# Staphylococcus aureus SAOUHSC_00196 (enoyl-CoA hydratase) [Q2G1C9]

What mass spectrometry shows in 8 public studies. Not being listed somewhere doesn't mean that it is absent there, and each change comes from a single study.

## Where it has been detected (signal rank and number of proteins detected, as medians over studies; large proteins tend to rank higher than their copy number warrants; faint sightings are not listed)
- cultured cells  rank 430 of 1500 (6 studies, 130 to 1000)

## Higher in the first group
- A549 cell infection environment vs TSB medium — ciprofloxacin-resistant Staphylococcus aureus (strain NCTC 8325 background) — quantified only in Cip-R A549 (n=3)

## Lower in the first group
- sorafenib-resistant isolate (3rd) vs wild type — Staphylococcus aureus NCTC 8325 cells grown in B medium — 1.6-fold (n=4)
- pknB deletion vs wild type — Staphylococcus aureus cultures exposed to acidic DMEM — 1.7-fold (n=4)
- A549 cell infection environment vs TSB medium — ciprofloxacin-sensitive Staphylococcus aureus (strain NCTC 8325 background) — 1.9-fold (n=3)
- ciprofloxacin-resistant vs ciprofloxacin-sensitive strain, both in TSB medium — ciprofloxacin-resistant Staphylococcus aureus (strain NCTC 8325 background) vs ciprofloxacin-sensitive Staphylococcus aureus (strain NCTC 8325 background) — quantified only in Sen TSB (n=3)
- monensin-resistant mutant 1 vs susceptible parent strain — Staphylococcus aureus USA300 JE2 strains grown in Mueller-Hinton broth — 4-fold (n=2)
- monensin-resistant mutant 2 vs susceptible parent strain — Staphylococcus aureus USA300 JE2 strains grown in Mueller-Hinton broth — 4.2-fold (n=2)
- monensin-resistant mutant 3 vs susceptible parent strain — Staphylococcus aureus USA300 JE2 strains grown in Mueller-Hinton broth — 3.4-fold (n=2)
- monensin-resistant mutant 4 vs susceptible parent strain — Staphylococcus aureus USA300 JE2 strains grown in Mueller-Hinton broth — 3.4-fold (n=2)
- TiO2 nanotube surface vs plain 3D-printed titanium surface — Staphylococcus aureus NCTC 8325 bacteria adhered to 3D-printed Ti-6Al-4V ELI surfaces for 8 h — 3-fold (n=3)

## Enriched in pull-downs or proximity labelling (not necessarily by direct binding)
- MpPPyneOX probe pull-down vs DMSO control pull-down — streptavidin pull-downs of desthiobiotin-clicked proteins from Staphylococcus aureus NCTC 8325 cells — 2-fold (n=3)